Protein content of liver from vehicle-treated cynomolgus monkeys with non-alcoholic steatohepatitis [1-308 of 4312]

Liver tissue was taken from adult cynomolgus macaques (Macaca fascicularis) with non-alcoholic steatohepatitis, a fatty liver disease with inflammation and hepatocyte injury. These animals received only the drug vehicle for 24 weeks and serve as the untreated reference in a study of the kinase inhibitor sorafenib.

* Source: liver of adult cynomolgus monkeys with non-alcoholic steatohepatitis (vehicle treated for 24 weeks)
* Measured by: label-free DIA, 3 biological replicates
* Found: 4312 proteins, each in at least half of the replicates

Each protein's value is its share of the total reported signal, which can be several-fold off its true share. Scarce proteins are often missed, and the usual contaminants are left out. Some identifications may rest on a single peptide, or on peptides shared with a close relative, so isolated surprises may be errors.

rank,gene_or_accession,description,amount (ppm),seen_in
1,GSTAv2,Glutathione S-transferase A v2,53000,3/3
2,A0A2K5X4Y7,PKS_ER domain-containing protein,49000,3/3
3,HBB,Hemoglobin subunit beta,33000,3/3
4,GSTM4,Glutathione S-transferase M4,26000,3/3
5,G7Q018,GLOBIN domain-containing protein,20000,3/3
6,ALB,Albumin,18000,3/3
7,BHMT2,Hcy-binding domain-containing protein,17000,3/3
8,GSTAv1,Glutathione S-transferase A v1,14000,3/3
9,EGM_01060,Histone H2A,13000,3/3
10,EGM_05728,Catalase,12000,3/3
11,A0A2K5VC08,Histone domain-containing protein,12000,3/3
12,A0A2K5W024,Glutathione S-transferase,12000,3/3
13,GSTM5,Glutathione S-transferase,12000,3/3
14,EGM_04276,"Carbamoyl-phosphate synthase [ammonia], mitochondrial",11000,3/3
15,EGM_21053,Epoxide hydrolase,11000,3/3
16,GSTM2,Glutathione S-transferase Mu 2,11000,3/3
17,EGM_01014,3-hydroxy-3-methylglutaryl coenzyme A synthase,10000,3/3
18,EGM_07088,Retinal dehydrogenase 1,8600,3/3
19,ACTB,"Actin, cytoplasmic 1",8500,3/3
20,EGM_15184,Betaine--homocysteine S-methyltransferase 1,8200,3/3
21,CYP3A8,Cytochrome P450 3A8,6800,3/3
22,AKR1C1,Aldo-keto reductase family 1 member C1,6600,3/3
23,A0A2K5TRE9,Histone H2B,6300,3/3
24,A0A2K5WN23,Uncharacterized protein,6200,3/3
25,EGM_06789,Fructose-bisphosphate aldolase,6200,3/3
26,EGM_03398,17-beta-hydroxysteroid dehydrogenase type 6,6000,3/3
27,Q4R5K0,Elongation factor 1-alpha,5600,3/3
28,EGM_18433,"Short/branched chain specific acyl-CoA dehydrogenase, mitochondrial",5300,3/3
29,PEBP1,Phosphatidylethanolamine-binding protein 1,5000,3/3
30,ASS1,Argininosuccinate synthase,5000,3/3
31,ADH4,PKS_ER domain-containing protein,5000,3/3
32,I7GK56,"Macaca fascicularis brain cDNA clone: QorA-12939, similar to human selenium binding protein 1 (SELENBP1), mRNA, RefSeq: NM_003944.2",4800,3/3
33,EGM_19928,"3-ketoacyl-CoA thiolase, mitochondrial",4800,3/3
34,G7PY55,Ferritin,4400,3/3
35,EGM_12198,Carbonyl reductase,4200,3/3
36,A0A2K5TVB3,ATP synthase subunit alpha,4000,3/3
37,LDHA,L-lactate dehydrogenase A chain,4000,3/3
38,EGM_20209,Aldo_ket_red domain-containing protein,3900,3/3
39,EGM_03768,Aldedh domain-containing protein,3700,3/3
40,GAPDH,Glyceraldehyde-3-phosphate dehydrogenase,3700,3/3
41,A0A2K5UY76,Carboxylic ester hydrolase,3600,3/3
42,I7GH17,Protein disulfide-isomerase,3600,3/3
43,EGM_04995,FABP domain-containing protein,3600,3/3
44,UGP2,UTP--glucose-1-phosphate uridylyltransferase,3300,3/3
45,A0A2K5VDB4,IF rod domain-containing protein,3300,3/3
46,SORD,Sorbitol dehydrogenase,3200,3/3
47,GLUD1,ELFV_dehydrog domain-containing protein,3200,3/3
48,EGM_12443,Malate dehydrogenase,3200,3/3
49,EGM_14929,Carboxymethylenebutenolidase-like protein,3200,3/3
50,UGT2B7,UDP-glucuronosyltransferase,3100,3/3
51,ARG1,Arginase,3100,3/3
52,A0A2K5W0D5,UDP-glucuronosyltransferase,3000,3/3
53,ATP5F1B,ATP synthase subunit beta,3000,3/3
54,PTGR1,PKS_ER domain-containing protein,3000,3/3
55,EGM_18806,3-hydroxyacyl-CoA dehydrogenase type-2,2900,3/3
56,ADH1B,PKS_ER domain-containing protein,2800,3/3
57,AGXT,Serine--pyruvate aminotransferase,2800,3/3
58,STAG1,SCD domain-containing protein,2800,3/3
59,I7G9T4,"Macaca fascicularis brain cDNA clone: QtrA-18020, similar to human similar to FLJ27099 protein (LOC388078), mRNA, RefSeq: XM_370835.1",2800,3/3
60,A0A2K5U9M1,Dehydrogenase/reductase SDR family member 4,2700,3/3
61,MAOB,Amine oxidase,2700,3/3
62,A0A2K5WHN6,Serine hydroxymethyltransferase,2700,3/3
63,SLC25A5,Uncharacterized protein,2700,3/3
64,A0A2K5UDS4,Ferritin,2600,3/3
65,MIF,Macrophage migration inhibitory factor,2600,3/3
66,PDIA3,Protein disulfide-isomerase,2600,3/3
67,EGM_02886,"10 kDa heat shock protein, mitochondrial",2500,3/3
68,QtsA-19327,Histone H4,2500,3/3
69,Q4R5U3,"Testis cDNA, clone: QtsA-20817, similar to human dicarbonyl/L-xylulose reductase (DCXR)",2500,3/3
70,CBR1,Carbonyl reductase,2400,3/3
71,AOX1,aldehyde oxidase,2400,3/3
72,EGM_06824,"Aldehyde dehydrogenase X, mitochondrial",2400,3/3
73,I7GNR1,Sulfotransferase,2400,3/3
74,ACSL1,AMP-binding domain-containing protein,2400,3/3
75,EGM_01306,Heat shock 70 kDa protein 6,2200,3/3
76,GOT2,"Aspartate aminotransferase, mitochondrial",2200,3/3
77,EGM_02650,Sulfurtransferase,2100,3/3
78,EGM_02852,Sulfatase domain-containing protein,2100,3/3
79,EGM_10436,10-formyltetrahydrofolate dehydrogenase,2100,3/3
80,CYP2C8,Uncharacterized protein,2100,3/3
81,PRDX6,Peroxiredoxin-6,2000,3/3
82,BAAT,Uncharacterized protein,2000,3/3
83,CYP2B6,Cytochrome P450 2B6,2000,3/3
84,A0A2K5UZI8,"2,4-dienoyl-CoA reductase [(3E)-enoyl-CoA-producing], mitochondrial",1900,3/3
85,TKFC,Uncharacterized protein,1900,3/3
86,CYP2A23,Cytochrome P450 2A23,1900,3/3
87,GSTO1,Glutathione S-transferase omega 1,1900,3/3
88,HSP90B1,Endoplasmin,1900,3/3
89,I7GM66,Fructose-bisphosphate aldolase,1900,3/3
90,A0A171P0Z8,Carboxylic ester hydrolase,1900,3/3
91,EGM_10042,ETF domain-containing protein,1900,3/3
92,I7G8U9,"Macaca fascicularis brain cDNA clone: QmoA-12234, similar to human enolase 1, (alpha) (ENO1), mRNA, RefSeq: NM_001428.2",1800,3/3
93,MAT1A,S-adenosylmethionine synthase,1800,3/3
94,EGM_04913,Sidoreflexin,1800,3/3
95,AHCY,Adenosylhomocysteinase,1800,3/3
96,EGM_15075,Kappa-actin,1800,3/3
97,EGM_06949,Glycine N-acyltransferase,1800,3/3
98,A0A2K5UDZ0,Ubiquitin-like domain-containing protein,1800,3/3
99,AKR7A3,Aldo_ket_red domain-containing protein,1800,3/3
100,CDH2,Uncharacterized protein,1800,3/3
101,AKR1C4,Aldo-keto reductase family 1 member C4,1800,3/3
102,I7G496,"60 kDa heat shock protein, mitochondrial",1800,3/3
103,A0A2K5TY19,Haptoglobin,1700,3/3
104,EGM_16478,"Phosphoenolpyruvate carboxykinase [GTP], mitochondrial",1700,3/3
105,PGRMC1,Cytochrome b5 heme-binding domain-containing protein,1700,3/3
106,EGM_17509,Ribonuclease UK114,1700,3/3
107,SULT2A1,Sulfotransferase 2A1,1700,3/3
108,ALDH6A1,Aldedh domain-containing protein,1700,3/3
109,CES1,Carboxylic ester hydrolase,1700,3/3
110,AKR7L,Aldo_ket_red domain-containing protein,1600,3/3
111,FMO3,Dimethylaniline monooxygenase,1600,3/3
112,A0A2K5TS68,IF rod domain-containing protein,1600,3/3
113,DMGDH,Uncharacterized protein,1600,3/3
114,UGT2B18,UDP-glucuronosyltransferase 2B18,1600,3/3
115,OTC,Uncharacterized protein,1500,3/3
116,QDPR,"Macaca fascicularis brain cDNA clone: QbsB-10529, similar to human quinoid dihydropteridine reductase (QDPR), mRNA, RefSeq: NM_000320.1",1500,3/3
117,EGM_02501,Ig-like domain-containing protein,1500,3/3
118,EGM_14465,UDP-glucuronosyltransferase,1500,3/3
119,EGM_00756,PKS_ER domain-containing protein,1500,3/3
120,EGM_02649,Sulfurtransferase,1500,3/3
121,A0A2K5W0X4,Uncharacterized protein,1400,3/3
122,EGM_03853,4-hydroxyphenylpyruvate dioxygenase,1400,3/3
123,EFCAB7,EF-hand calcium binding domain 7,1400,3/3
124,MDH1,Malate dehydrogenase,1400,3/3
125,A0A2K5X8J7,Uncharacterized protein,1400,3/3
126,SLC25A13,"Electrogenic aspartate/glutamate antiporter SLC25A13, mitochondrial",1400,3/3
127,Q4R4J3,"Brain cDNA, clone: QtrA-11250, similar to human tyrosine 3-monooxygenase/tryptophan 5-monooxygenaseactivation protein, epsilon polypeptide (YWHAE)",1400,3/3
128,SOD1,Superoxide dismutase [Cu-Zn],1400,3/3
129,PFN1,Profilin,1400,3/3
130,IDH1,Isocitrate dehydrogenase,1300,3/3
131,EGM_13318,Histone H1c,1300,3/3
132,IFIT3,TPR_REGION domain-containing protein,1300,3/3
133,CYP4A11,Cytochrome P450 4A11,1300,3/3
134,BDH1,Uncharacterized protein,1300,3/3
135,CALR,Calreticulin,1300,3/3
136,GNMT,Glycine N-methyltransferase,1300,3/3
137,PECR,Uncharacterized protein,1200,3/3
138,HSP90AA1,Heat shock protein HSP 90-alpha,1200,3/3
139,PYGB,"Alpha-1,4 glucan phosphorylase",1200,3/3
140,A0A2K5UP92,Cytochrome b5 heme-binding domain-containing protein,1200,3/3
141,A0A0H3UJW9,AADAC,1200,3/3
142,HSD17B4,Uncharacterized protein,1200,3/3
143,EGM_15943,"Glycine amidinotransferase, mitochondrial",1200,3/3
144,COL6A2,Uncharacterized protein,1200,3/3
145,TTC38,Uncharacterized protein,1200,3/3
146,EGM_06192,"Acetyl-CoA acetyltransferase, mitochondrial",1100,3/3
147,HSPA8,Uncharacterized protein,1100,3/3
148,PHB2,PHB domain-containing protein,1100,3/3
149,EGM_16724,"C-1-tetrahydrofolate synthase, cytoplasmic",1100,3/3
150,MAT2A,S-adenosylmethionine synthase isoform type-2,1100,3/3
151,EEF2,Tr-type G domain-containing protein,1100,3/3
152,EGM_08820,Peptidyl-prolyl cis-trans isomerase,1100,3/3
153,ETFA,ETF domain-containing protein,1100,3/3
154,A0A2K5WS46,Aldo_ket_red domain-containing protein,1100,3/3
155,EGM_03202,Tubulin alpha chain,1100,3/3
156,ITPR1,Uncharacterized protein,1000,3/3
157,EGM_02566,NIPSNAP domain-containing protein,1000,3/3
158,HGD,Uncharacterized protein,1000,3/3
159,EGM_03676,Phenylalanine-4-hydroxylase,1000,3/3
160,APOA1,Apolipoprotein A-I,1000,3/3
161,EGM_19776,Aldo_ket_red domain-containing protein,1000,3/3
162,HADHB,"Trifunctional enzyme subunit beta, mitochondrial",1000,3/3
163,EGM_07109,IF rod domain-containing protein,1000,3/3
164,Q2PG05,"3-ketoacyl-CoA thiolase, peroxisomal",1000,3/3
165,UGT2B20,UDP-glucuronosyltransferase 2B20,990,3/3
166,Q4R4P0,"Brain cDNA, clone: QccE-11243, similar to human cathepsin D (lysosomal aspartyl protease) (CTSD)",980,3/3
167,EHHADH,Uncharacterized protein,970,3/3
168,GPX1,Glutathione peroxidase,950,3/3
169,A0A2K5V8Y4,3-hydroxyacyl-CoA dehydrogenase,940,3/3
170,TF,Uncharacterized protein,940,3/3
171,EGM_01013,D-3-phosphoglycerate dehydrogenase,940,3/3
172,FBP1,FBPase domain-containing protein,930,3/3
173,ALAD,Delta-aminolevulinic acid dehydratase,930,3/3
174,EGM_15564,Annexin,910,3/3
175,TPI1,Triosephosphate isomerase,910,3/3
176,PC,Pyruvate carboxylase,910,3/3
177,HSPA5,Uncharacterized protein,900,3/3
178,FAH,Fumarylacetoacetase,900,3/3
179,CRYL1,Uncharacterized protein,890,3/3
180,NME1-NME2,Nucleoside diphosphate kinase,890,3/3
181,ACTN4,Uncharacterized protein,890,3/3
182,ACOX1,Acyl-coenzyme A oxidase,890,3/3
183,ACO1,Uncharacterized protein,880,3/3
184,ERP29,Endoplasmic reticulum resident protein 29,880,3/3
185,ADH1A,PKS_ER domain-containing protein,860,3/3
186,PYGL,"Alpha-1,4 glucan phosphorylase",860,3/3
187,GALM,Aldose 1-epimerase,860,3/3
188,I7GPN4,"Thioredoxin-dependent peroxide reductase, mitochondrial",860,3/3
189,PCBD1,Uncharacterized protein,850,3/3
190,EGM_02754,Cytochrome P450,850,3/3
191,EGM_00868,Glycogen debranching enzyme,840,3/3
192,CYP2C43,Cytochrome P450 2C43,840,3/3
193,EGM_14568,Vitellogenin domain-containing protein,830,3/3
194,METTL7A,Methyltransf_11 domain-containing protein,830,3/3
195,ACADM,"Medium-chain-specific acyl-CoA dehydrogenase, mitochondrial",830,3/3
196,EGM_11535,"Acyl-coenzyme A synthetase ACSM2B, mitochondrial",830,3/3
197,ALDH4A1,Multifunctional fusion protein,820,3/3
198,HSPA9,"Stress-70 protein, mitochondrial",810,3/3
199,CTSB,Cathepsin B,810,3/3
200,A0A2K5V282,Carboxylic ester hydrolase,800,3/3
201,A0A2K5UA05,"Propionyl-CoA carboxylase beta chain, mitochondrial",790,3/3
202,EGM_10110,S4 RNA-binding domain-containing protein,790,3/3
203,ADH5,S-(hydroxymethyl)glutathione dehydrogenase,780,3/3
204,IVD,Uncharacterized protein,780,3/3
205,ZDHHC24,Palmitoyltransferase,770,3/3
206,EGM_13995,Aldedh domain-containing protein,770,3/3
207,EGM_05473,Peroxiredoxin,770,3/3
208,HMGCL,"Hydroxymethylglutaryl-CoA lyase, mitochondrial",770,3/3
209,A0A2K5VV42,Retinol dehydrogenase 16,750,3/3
210,LAP3,CYTOSOL_AP domain-containing protein,750,3/3
211,EGM_19468,Argininosuccinate lyase,740,3/3
212,COL6A1,Uncharacterized protein,740,3/3
213,PGRMC2,Cytochrome b5 heme-binding domain-containing protein,740,3/3
214,TUBB2A,Tubulin beta-2A chain,740,3/3
215,SOD2,"Superoxide dismutase [Mn], mitochondrial",740,3/3
216,CYP2C76,Cytochrome P450 2C76,720,3/3
217,POR,NADPH--cytochrome P450 reductase,720,3/3
218,A0A2K5VBJ9,Histone H3,720,3/3
219,PDIA6,Uncharacterized protein,720,3/3
220,ACAT2,Uncharacterized protein,720,3/3
221,SUCLG2,Succinate--CoA ligase,710,3/3
222,A0A2K5TRX2,"ATP synthase peripheral stalk subunit OSCP, mitochondrial",710,3/3
223,C3,Uncharacterized protein,710,3/3
224,BLVRB,NAD(P)-bd_dom domain-containing protein,700,3/3
225,EGM_16148,Cytochrome c oxidase polypeptide Va,690,3/3
226,EGM_03226,Glycerol-3-phosphate dehydrogenase,690,3/3
227,FH,"Fumarate hydratase, mitochondrial",690,3/3
228,UGT3A1,UDP-glucuronosyltransferase,680,3/3
229,SDHA,"Succinate dehydrogenase [ubiquinone] flavoprotein subunit, mitochondrial",680,3/3
230,HSP90AB1,Heat shock protein HSP 90-beta,680,3/3
231,EGM_16498,Dehydrogenase/reductase SDR family member 1,670,3/3
232,ETFB,ETF domain-containing protein,670,3/3
233,PPIB,Peptidyl-prolyl cis-trans isomerase,670,3/3
234,Q4R5M5,"Brain cDNA, clone: QccE-13372, similar to human prohibitin (PHB)",670,3/3
235,HADHA,Uncharacterized protein,670,3/3
236,SLC27A5,Uncharacterized protein,660,3/3
237,EGM_12512,Calmodulin 2,650,3/3
238,PRDX2,Peroxiredoxin-2,640,3/3
239,EGM_06548,"Sarcosine dehydrogenase, mitochondrial",640,3/3
240,EGM_14761,Fibrinogen C-terminal domain-containing protein,640,3/3
241,I7G8X5,"Macaca fascicularis brain cDNA clone: QmoA-12367, similar to human radixin (RDX), mRNA, RefSeq: NM_002906.2",640,3/3
242,SPTBN4,Spectrin beta chain,630,3/3
243,A0A2K5UN65,Cytochrome c domain-containing protein,620,3/3
244,IDH2,"Isocitrate dehydrogenase [NADP], mitochondrial",620,3/3
245,PARK7,DJ-1_PfpI domain-containing protein,620,3/3
246,EGM_15163,Ras GTPase-activating-like protein IQGAP2,620,3/3
247,HAO1,FMN hydroxy acid dehydrogenase domain-containing protein,620,3/3
248,A0A2K5U0H8,60S ribosomal protein L6,620,3/3
249,EGM_09712,Small ribosomal subunit protein uS9,610,3/3
250,EPHX2,AB hydrolase-1 domain-containing protein,610,3/3
251,GOT1,"Aspartate aminotransferase, cytoplasmic",600,3/3
252,EGM_01041,Dimethylaniline monooxygenase,600,3/3
253,APOE,Apolipoprotein E,600,3/3
254,PCCA,Uncharacterized protein,600,3/3
255,SARDH,Uncharacterized protein,600,3/3
256,A0A2K5WXK5,Cytochrome P450,590,3/3
257,MYH9,Uncharacterized protein,590,3/3
258,A0A2K5UQP2,Small ribosomal subunit protein uS8,590,3/3
259,G7NWK9,"ATP synthase F(0) complex subunit f, mitochondrial",590,3/3
260,EGM_16912,SERPIN domain-containing protein,590,3/3
261,UGT1A1,UDP-glucuronosyltransferase,590,3/3
262,EGM_00653,Sterol carrier protein 2,580,3/3
263,COX2,Cytochrome c oxidase subunit 2,580,3/3
264,RPN1,Dolichyl-diphosphooligosaccharide--protein glycosyltransferase subunit 1,570,3/3
265,G7P3G6,"Cytochrome c oxidase subunit 7A2, mitochondrial",570,3/3
266,EGM_20917,Peroxisomal sarcosine oxidase,570,3/3
267,RAB1A,Uncharacterized protein,570,3/3
268,CLTC,Clathrin heavy chain,560,3/3
269,ACAD11,Uncharacterized protein,560,3/3
270,TYMP,Thymidine phosphorylase,560,3/3
271,CYP27A1,Uncharacterized protein,550,3/3
272,I7GJL8,60S acidic ribosomal protein P0,550,3/3
273,A0A2K5W0I1,UDP-glucuronosyltransferase,550,3/3
274,I7G3U6,"Macaca fascicularis brain cDNA clone: QorA-14032, similar to human ketohexokinase (fructokinase) (KHK), transcript varianta, mRNA, RefSeq: NM_000221.1",550,3/3
275,EGM_02099,Lipopolysaccharide-binding protein,550,2/3
276,ESD,S-formylglutathione hydrolase,540,3/3
277,Q9N045,Unnamed protein product,540,3/3
278,CPS1,Uncharacterized protein,540,3/3
279,ATP5F1C,"ATP synthase F(1) complex subunit gamma, mitochondrial",530,3/3
280,RPS4X,40S ribosomal protein S4,530,3/3
281,GLO1,Lactoylglutathione lyase,530,3/3
282,ADK,PfkB domain-containing protein,520,3/3
283,KATNAL2,Katanin p60 ATPase-containing subunit A-like 2,520,3/3
284,A0A2K5TXY5,Negative elongation factor complex member C/D,520,3/3
285,I7GHC8,"Macaca fascicularis brain cDNA clone: QmoA-12467, similar to human phosphoserine aminotransferase 1 (PSAT1), transcriptvariant 1, mRNA, RefSeq: NM_058179.2",510,3/3
286,A0A2K5VTS1,SHSP domain-containing protein,510,3/3
287,ECI1,Uncharacterized protein,510,3/3
288,mfUGT2B33,UDP-glucuronosyltransferase,510,3/3
289,Q25ND3,"Macaca fascicularis brain cDNA clone: QbsB-10953, similar to human ribosomal protein L3 (RPL3), mRNA, RefSeq: NM_000967.2",510,3/3
290,EGM_05654,Met-induced mitochondrial protein,500,3/3
291,EGM_10620,AB hydrolase-1 domain-containing protein,500,3/3
292,AK2,"Adenylate kinase 2, mitochondrial",500,3/3
293,EGM_14525,17-beta-hydroxysteroid dehydrogenase 13,500,3/3
294,EGM_03348,Methyltransferase-like protein 7B,490,3/3
295,G7PCD1,DEFENSIN domain-containing protein,490,3/3
296,VIM,Vimentin,490,3/3
297,RPS18,Uncharacterized protein,490,3/3
298,GDI2,Rab GDP dissociation inhibitor,490,3/3
299,ASPDH,Uncharacterized protein,490,3/3
300,GRHPR,Uncharacterized protein,490,3/3
301,MMUT,"Methylmalonyl-CoA mutase, mitochondrial",490,3/3
302,HAAO,"3-hydroxyanthranilate 3,4-dioxygenase",490,3/3
303,A0A2K5WH53,NADP-dependent oxidoreductase domain-containing protein,490,3/3
304,DDOST,Dolichyl-diphosphooligosaccharide--protein glycosyltransferase 48 kDa subunit,480,3/3
305,EGM_02670,H15 domain-containing protein,480,3/3
306,EGM_12761,Paraoxonase,480,3/3
307,EGM_10745,Cytochrome P450 family 8 subfamily B member 1,480,3/3
308,A0A2K5X411,Large ribosomal subunit protein uL30,480,3/3

Detoxification enzymes dominate the top of the list, especially alpha and mu class glutathione S-transferases, together with epoxide hydrolase, catalase and a cytochrome P450 of the 3A family. Urea-cycle enzymes (carbamoyl-phosphate synthase, argininosuccinate synthase, arginase) and betaine–homocysteine methyltransferases confirm a hepatocyte-rich sample. Haemoglobin ranks highly because liver holds a large volume of blood.